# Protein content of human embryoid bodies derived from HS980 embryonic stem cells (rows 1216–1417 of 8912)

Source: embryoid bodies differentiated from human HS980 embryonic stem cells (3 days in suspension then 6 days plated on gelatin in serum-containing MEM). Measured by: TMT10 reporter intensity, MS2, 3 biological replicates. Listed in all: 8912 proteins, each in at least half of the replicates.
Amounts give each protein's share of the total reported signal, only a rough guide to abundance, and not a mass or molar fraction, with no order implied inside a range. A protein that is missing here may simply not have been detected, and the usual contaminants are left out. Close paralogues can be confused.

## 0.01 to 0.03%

| gene | name |
| --- | --- |
| ACSL4 | Long-chain-fatty-acid--CoA ligase 4 |
| ADAM10 | Disintegrin and metalloproteinase domain-containing protein 10 |
| ADSL | Adenylosuccinate lyase |
| APEX1 | DNA repair nuclease/redox regulator APEX1 |
| APPL1 | DCC-interacting protein 13-alpha |
| APRT | Adenine phosphoribosyltransferase |
| ARHGAP18 | Rho GTPase-activating protein 18 |
| ARHGEF7 | Rho guanine nucleotide exchange factor 7 |
| ARMCX3 | Armadillo repeat-containing X-linked protein 3 |
| ARMT1 | Damage-control phosphatase ARMT1 |
| ASH2L | Set1/Ash2 histone methyltransferase complex subunit ASH2 |
| ASNS | Asparagine synthetase [glutamine-hydrolyzing] |
| ATP2C1 | Calcium-transporting ATPase type 2C member 1 |
| ATP5F1C | ATP synthase F(1) complex subunit gamma, mitochondrial |
| ATP6V1B2 | V-type proton ATPase subunit B, brain isoform |
| ATXN10 | Ataxin-10 |
| BANF1 | Barrier-to-autointegration factor |
| BCAR1 | Breast cancer anti-estrogen resistance protein 1 |
| CARM1 | Histone-arginine methyltransferase CARM1 |
| CHAMP1 | Chromosome alignment-maintaining phosphoprotein 1 |
| CHD7 | Chromodomain-helicase-DNA-binding protein 7 |
| CHD8 | Chromodomain-helicase-DNA-binding protein 8 |
| CLPX | ATP-dependent clpX-like chaperone, mitochondrial |
| CMAS | N-acylneuraminate cytidylyltransferase |
| CNOT3 | CCR4-NOT transcription complex subunit 3 |
| COBLL1 | Cordon-bleu protein-like 1 |
| COL5A1 | Collagen alpha-1(V) chain |
| COL6A1 | Collagen alpha-1(VI) chain |
| COPS2 | COP9 signalosome complex subunit 2 |
| CPSF2 | Cleavage and polyadenylation specificity factor subunit 2 |
| CPSF3 | Cleavage and polyadenylation specificity factor subunit 3 |
| CROCC | Rootletin |
| CSRP1 | Cysteine and glycine-rich protein 1 |
| CTNNBL1 | Beta-catenin-like protein 1 |
| CTSC | Dipeptidyl peptidase 1 |
| CUL4A | Cullin-4A |
| DDX24 | ATP-dependent RNA helicase DDX24 |
| DFFA | DNA fragmentation factor subunit alpha |
| DHX36 | ATP-dependent DNA/RNA helicase DHX36 |
| DNAJC7 | DnaJ homolog subfamily C member 7 |
| DNAJC8 | DnaJ homolog subfamily C member 8 |
| DNMT3B | DNA (cytosine-5)-methyltransferase 3B |
| DRG1 | Developmentally-regulated GTP-binding protein 1 |
| DYNC1I2 | Cytoplasmic dynein 1 intermediate chain 2 |
| ECHS1 | Enoyl-CoA hydratase, mitochondrial |
| EEF1B2 | Elongation factor 1-beta |
| EHD4 | EH domain-containing protein 4 |
| EIF2AK2 | Interferon-induced, double-stranded RNA-activated protein kinase |
| EIF3H | Eukaryotic translation initiation factor 3 subunit H |
| ELOA | Elongin-A |
| EMC1 | ER membrane protein complex subunit 1 |
| EPB41 | Protein 4.1 |
| EPS8L2 | Epidermal growth factor receptor kinase substrate 8-like protein 2 |
| ERBIN | Erbin |
| ERCC6L | DNA excision repair protein ERCC-6-like |
| ERH | Enhancer of rudimentary homolog |
| FAM120A | Constitutive coactivator of PPAR-gamma-like protein 1 |
| FDPS | Farnesyl pyrophosphate synthase |
| FKBP5 | Peptidyl-prolyl cis-trans isomerase FKBP5 |
| FKBP8 | Peptidyl-prolyl cis-trans isomerase FKBP8 |
| GJA1 | Gap junction alpha-1 protein |
| GLB1 | Beta-galactosidase |
| GM2A | Ganglioside GM2 activator |
| GNB1 | Guanine nucleotide-binding protein G(I)/G(S)/G(T) subunit beta-1 |
| GOLGA2 | Golgin subfamily A member 2 |
| GOT1 | Aspartate aminotransferase, cytoplasmic |
| GPKOW | G-patch domain and KOW motifs-containing protein |
| HBS1L | HBS1-like protein |
| HELLS | Lymphoid-specific helicase |
| HMGCS1 | Hydroxymethylglutaryl-CoA synthase, cytoplasmic |
| HSPB1 | Heat shock protein beta-1 |
| IGFBP5 | Insulin-like growth factor-binding protein 5 |
| ITPR3 | Inositol 1,4,5-trisphosphate-gated calcium channel ITPR3 |
| KIF21A | Kinesin-like protein KIF21A |
| KPNA2 | Importin subunit alpha-1 |
| LAMB2 | Laminin subunit beta-2 |
| LRRC59 | Leucine-rich repeat-containing protein 59 |
| LTBP1 | Latent-transforming growth factor beta-binding protein 1 |
| LUC7L3 | Luc7-like protein 3 |
| LYAR | Cell growth-regulating nucleolar protein |
| LYPLA2 | Acyl-protein thioesterase 2 |
| MACROH2A1 | Core histone macro-H2A.1 |
| MACROH2A2 | Core histone macro-H2A.2 |
| MAGED1 | Melanoma-associated antigen D1 |
| MAGOH | Protein mago nashi homolog |
| MAP1S | Microtubule-associated protein 1S |
| MAP4K4 | non-specific serine/threonine protein kinase |
| MAP7 | Ensconsin |
| MARK2 | Serine/threonine-protein kinase MARK2 |
| MDK | Midkine |
| MECP2 | Methyl-CpG-binding protein 2 |
| MICAL1 | [F-actin]-monooxygenase MICAL1 |
| MMUT | Methylmalonyl-CoA mutase, mitochondrial |
| MOB4 | MOB-like protein phocein |
| MPRIP | Myosin phosphatase Rho-interacting protein |
| MTAP | S-methyl-5'-thioadenosine phosphorylase |
| MTOR | Serine/threonine-protein kinase mTOR |
| NAE1 | NEDD8-activating enzyme E1 regulatory subunit |
| NEMF | Ribosome quality control complex subunit NEMF |
| NKRF | NF-kappa-B-repressing factor |
| NUP160 | Nuclear pore complex protein Nup160 |
| NUP54 | Nucleoporin p54 |
| NXF1 | Nuclear RNA export factor 1 |
| OGT | UDP-N-acetylglucosamine--peptide N-acetylglucosaminyltransferase 110 kDa subunit |
| ORC2 | Origin recognition complex subunit 2 |
| P4HA1 | Prolyl 4-hydroxylase subunit alpha-1 |
| PCBP2 | Poly(rC) binding protein 2 |
| PCMT1 | Protein-L-isoaspartate(D-aspartate) O-methyltransferase |
| PCYOX1 | Prenylcysteine oxidase 1 |
| PDLIM7 | PDZ and LIM domain protein 7 |
| PFKM | ATP-dependent 6-phosphofructokinase, muscle type |
| PHF6 | PHD finger protein 6 |
| PITRM1 | Presequence protease, mitochondrial |
| PLCB3 | 1-phosphatidylinositol 4,5-bisphosphate phosphodiesterase beta-3 |
| PLXNA1 | Plexin-A1 |
| PMM2 | Phosphomannomutase 2 |
| PNP | Purine nucleoside phosphorylase |
| POLA1 | DNA polymerase alpha catalytic subunit |
| PPA2 | Inorganic pyrophosphatase 2, mitochondrial |
| PPFIA1 | PTPRF interacting protein alpha 1 |
| PPIH | Peptidyl-prolyl cis-trans isomerase H |
| PPIL4 | Peptidyl-prolyl cis-trans isomerase-like 4 |
| PPM1B | Protein phosphatase 1B |
| PPME1 | Protein phosphatase methylesterase 1 |
| PPP1R10 | Serine/threonine-protein phosphatase 1 regulatory subunit 10 |
| PSMA2 | Proteasome subunit alpha type-2 |
| PSMC4 | 26S proteasome regulatory subunit 6B |
| PSMD10 | 26S proteasome non-ATPase regulatory subunit 10 |
| PTPN11 | Tyrosine-protein phosphatase non-receptor type 11 |
| PUM3 | Pumilio homolog 3 |
| PXDN | Peroxidasin homolog |
| RAB7A | Ras-related protein Rab-7a |
| RBBP6 | E3 ubiquitin-protein ligase RBBP6 |
| RBM15 | RNA-binding protein 15 |
| RCC1 | Regulator of chromosome condensation |
| RFC1 | Replication factor C subunit 1 |
| RFC2 | Replication factor C subunit 2 |
| RNH1 | Ribonuclease inhibitor |
| RNPEP | Aminopeptidase B |
| RO60 | RNA-binding protein RO60 |
| RPL12 | Large ribosomal subunit protein uL11 |
| RPL18A | Large ribosomal subunit protein eL20 |
| RPL23 | Large ribosomal subunit protein uL14 |
| RPL28 | Large ribosomal subunit protein eL28 |
| RPL37A | Large ribosomal subunit protein eL43 |
| RPS15 | Small ribosomal subunit protein uS19 |
| RPS15A | Small ribosomal subunit protein uS8 |
| RPS21 | Small ribosomal subunit protein eS21 |
| RPS25 | Small ribosomal subunit protein eS25 |
| RPS27L | Ribosomal protein eS27-like |
| RRAGC | Ras-related GTP-binding protein C |
| RRP1 | Ribosomal RNA processing protein 1 homolog A |
| RRS1 | Ribosome biogenesis regulatory protein homolog |
| RTF1 | RNA polymerase-associated protein RTF1 homolog |
| SCRN1 | Secernin-1 |
| SEC16A | Protein transport protein Sec16A |
| SETD3 | Actin-histidine N-methyltransferase |
| SF1 | Splicing factor 1 |
| SGPL1 | Sphingosine-1-phosphate lyase 1 |
| SGTA | Small glutamine-rich tetratricopeptide repeat-containing protein alpha |
| SLC16A1 | Monocarboxylate transporter 1 |
| SMG1 | Serine/threonine-protein kinase SMG1 |
| SNRNP40 | U5 small nuclear ribonucleoprotein 40 kDa protein |
| SPART | Spartin |
| SPECC1 | Cytospin-B |
| SPTBN2 | Spectrin beta chain, non-erythrocytic 2 |
| STRBP | Spermatid perinuclear RNA-binding protein |
| STT3A | Dolichyl-diphosphooligosaccharide--protein glycosyltransferase subunit STT3A |
| SUMO1 | Small ubiquitin-related modifier 1 |
| TACC1 | Transforming acidic coiled-coil-containing protein 1 |
| TBCA | Tubulin-specific chaperone A |
| TBL3 | Transducin beta-like protein 3 |
| TEX10 | Testis-expressed protein 10 |
| TFG | Protein TFG |
| THOC3 | THO complex subunit 3 |
| TIAL1 | Nucleolysin TIAR |
| TMF1 | TATA element modulatory factor |
| TMTC3 | Protein O-mannosyl-transferase TMTC3 |
| TRIP10 | Cdc42-interacting protein 4 |
| TRRAP | Transformation/transcription domain-associated protein |
| TTC27 | Tetratricopeptide repeat protein 27 |
| UBE3A | Ubiquitin-protein ligase E3A |
| UQCRB | Cytochrome b-c1 complex subunit 7 |
| UQCRC1 | Cytochrome b-c1 complex subunit 1, mitochondrial |
| USP10 | Ubiquitin carboxyl-terminal hydrolase 10 |
| USP47 | Ubiquitin carboxyl-terminal hydrolase 47 |
| USP48 | Ubiquitin carboxyl-terminal hydrolase 48 |
| USP8 | Ubiquitin carboxyl-terminal hydrolase 8 |
| VAPA | Vesicle-associated membrane protein-associated protein A |
| VDAC3 | Non-selective voltage-gated ion channel VDAC3 |
| VPS4B | Vacuolar protein sorting-associated protein 4B |
| VTCN1 | V-set domain-containing T-cell activation inhibitor 1 |
| VWA5A | von Willebrand factor A domain-containing protein 5A |
| WASHC4 | WASH complex subunit 4 |
| WDR3 | WD repeat-containing protein 3 |
| WDR70 | WD repeat-containing protein 70 |
| WIZ | WIZ zinc finger |
| WLS | Protein wntless homolog |
| XRCC1 | DNA repair protein XRCC1 |
| YAP1 | Transcriptional coactivator YAP1 |
| ZMPSTE24 | CAAX prenyl protease 1 homolog |
| ZW10 | Centromere/kinetochore protein zw10 homolog |